## APZ42_012030, Piwi protein 2, Daphnia magna

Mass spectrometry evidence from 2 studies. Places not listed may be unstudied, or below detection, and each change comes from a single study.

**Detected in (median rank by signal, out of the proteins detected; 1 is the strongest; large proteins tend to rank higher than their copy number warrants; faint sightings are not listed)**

• whole body  rank 1500 of 4400 (1 study)
• whole organism  rank 1200 of 2300 (1 study)
• gut  rank 3400 of 5000 (1 study)